# Ribosomal protein RPL19 (TGGT1_289530) in Toxoplasma gondii [A0A125YMW0]

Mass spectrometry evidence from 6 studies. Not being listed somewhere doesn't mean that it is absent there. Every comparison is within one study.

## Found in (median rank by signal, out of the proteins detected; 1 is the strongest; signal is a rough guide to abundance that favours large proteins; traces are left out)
cultured cells; #160 of 2600 (1 study)
tachyzoites; #270 of 4400 (3 studies, 240 to 930)

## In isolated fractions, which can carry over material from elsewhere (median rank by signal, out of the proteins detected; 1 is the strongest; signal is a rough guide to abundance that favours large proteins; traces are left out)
tachyzoites, cytoskeleton; #130 of 980 (1 study)

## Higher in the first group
cultured human cells; Toxoplasma gondii infection vs uninfected: quantified only in infected (n=6)